EXLA3 (Expansin-like A3) in Arabidopsis thaliana

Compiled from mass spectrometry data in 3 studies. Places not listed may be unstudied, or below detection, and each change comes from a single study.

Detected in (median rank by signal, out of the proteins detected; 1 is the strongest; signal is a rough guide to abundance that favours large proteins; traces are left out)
- cultured cells	rank 800 of 5100 (2 studies, 210 to 1400)
- cell suspension culture	rank 1100 of 4800 (1 study)

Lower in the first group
- phosphate vs phosphate-starved, in Arabidopsis thaliana suspension cell cultures: 1.5× (n=4)
- phosphate vs phosphite, in Arabidopsis thaliana suspension cell cultures: 1.7× (n=4)